# Homo sapiens KLHDC7B – Kelch domain-containing protein 7B

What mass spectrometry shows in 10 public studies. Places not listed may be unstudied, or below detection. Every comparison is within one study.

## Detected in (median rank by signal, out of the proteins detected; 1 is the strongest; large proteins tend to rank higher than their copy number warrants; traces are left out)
• urothelial tumoroids [rank 440 of 3800 (1 study)]
• urothelial tumor cells [rank 740 of 3700 (1 study)]
• MCF7-TR cells [rank 1800 of 3100 (1 study)]
• JSQ-3 cells [rank 1800 of 3300 (1 study)]
• MM1 cells [rank 3300 of 5900 (1 study)]

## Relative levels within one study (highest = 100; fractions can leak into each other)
• HCC1937 cells 100, HCC1187 cells 55, HCC70 cells 45, SK-BR-3 cells 35, down to HCC1569 cells 30
• SUM149PT cells 100, HCC38 cells 53, HCC1143 cells 52, BT-20 cells 48, down to T47D cells 35
• HCC1937 cells 100, SUM185PE cells 23, BT-549 cells 18, MDA-MB-453 cells 18, down to HCC2157 cells 14

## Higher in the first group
• human Calu-3 lung adenocarcinoma cells; ancestral SARS-CoV-2 (7 days) vs UV-inactivated ancestral virus: 1.3× (n=3)
• human Calu-3 lung adenocarcinoma cells; alpha variant SARS-CoV-2 (7 days) vs not infected: 1.3× (n=3)
• human JMSU1 bladder cancer cells; erdafitinib-resistant vs parental: quantified only in resistant (n=3)
• human NCI-H1944 lung adenocarcinoma cells; IFN-γ (48 h) vs no IFN-γ, both with negative control siRNA: 1.6× (n=3)
• human NCI-H1944 lung adenocarcinoma cells; IFN-γ (24 h) vs no IFN-γ, both with PTP4A1 siRNA: 1.6× (n=3)
• human NCI-H1944 lung adenocarcinoma cells; IFN-γ (48 h) vs no IFN-γ, both with PTP4A1 siRNA: 10× (n=3)
• in vitro differentiated human SGBS adipocytes; 10 µM TBBPA vs DMSO (8 days): 7.3× (n=4)
• in vitro differentiated human SGBS adipocytes; 10 µM TCBPA vs DMSO (8 days): 7.6× (n=4)